gem1 deletion versus wild type in Saccharomyces cerevisiae grown with added leucine: whole-cell metabolites

Gem1 is the yeast Miro GTPase found at ER–mitochondria contact sites and is required for the formation of mitochondrial-derived compartments, which sequester mitochondrial nutrient carriers during amino acid excess. Wild-type and gem1-deleted budding yeast were grown in synthetic dextrose medium supplemented with leucine and treated with DMSO only. Polar metabolites were measured by GC-MS after silylation.

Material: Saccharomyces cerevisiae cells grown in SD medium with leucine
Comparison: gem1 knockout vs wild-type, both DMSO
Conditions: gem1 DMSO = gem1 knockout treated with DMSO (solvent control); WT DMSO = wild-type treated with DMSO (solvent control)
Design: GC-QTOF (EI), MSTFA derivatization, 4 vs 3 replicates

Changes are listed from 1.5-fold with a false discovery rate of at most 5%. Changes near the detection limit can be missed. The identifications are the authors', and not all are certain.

Of 76 compounds compared, 1 was higher and none lower in “gem1 DMSO” than in “WT DMSO”.

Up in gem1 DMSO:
Citric acid [2.6×]

Citric acid is higher in the mutant; the same shift is seen in gem1 vps27 double mutants.